Title: Arabidopsis thaliana ABCB4 (ABC transporter B family member 4)

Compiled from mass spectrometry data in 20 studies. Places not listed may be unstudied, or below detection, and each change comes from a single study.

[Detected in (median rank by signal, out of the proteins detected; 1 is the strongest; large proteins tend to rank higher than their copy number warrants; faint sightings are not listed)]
root: #750 of 5700 (6 studies, 180 to 1200)
whole plant: #2300 of 5600 (2 studies, 1900 to 2800)
seedling: #2400 of 5400 (7 studies, 450 to 4500)
shoot: #2500 of 5300 (2 studies, 1900 to 3100)
cell suspension culture: #2800 of 4800 (1 study)

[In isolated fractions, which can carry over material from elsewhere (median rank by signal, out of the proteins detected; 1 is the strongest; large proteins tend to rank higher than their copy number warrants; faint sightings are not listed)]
root, plasma membrane: #49 of 4800 (1 study)
cultured cells, clathrin-coated vesicles: #370 of 3400 (1 study)

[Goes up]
ciaf1-1 mutant vs wild type Col-0 — leaves of mature rosette of Arabidopsis thaliana — 2.1× (n=2)
imbibed (48 h) vs freshly harvested seeds, polysomal fraction — seeds of Arabidopsis thaliana accession Col-0 — 11× (n=3)
nitrogen starvation vs control with nitrogen — Arabidopsis thaliana Col-0 plants — 4.3× (n=4)
nitrogen starvation vs control with nitrogen, in atg5 knockout — Arabidopsis thaliana plants — 6.8× (n=4)
nitrogen starvation vs control with nitrogen, in atg7 knockout — Arabidopsis thaliana plants — 12× (n=4)
nitrogen starvation vs control with nitrogen, in atg8 nine-gene mutant — Arabidopsis thaliana plants — 5.4× (n=4)

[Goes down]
Cvi-0 vs Col-0, imbibed seeds, polysomal fraction — seeds of Arabidopsis thaliana accession Cvi-0 vs seeds of Arabidopsis thaliana accession Col-0 — 3.5× (n=3)
light-grown vs dark-grown — Arabidopsis thaliana cell suspension cultures — 1.7× (n=4)

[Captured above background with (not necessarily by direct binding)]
TurboID-YFP-LTI6b pull-down vs untagged rhm1-1 background — streptavidin pull-downs from biotin-treated rhm1-1 mutant seedlings expressing TurboID-YFP-LTI6b vs streptavidin pull-downs from biotin-treated rhm1-1 mutant seedlings without TurboID construct — 9.8× (n=3)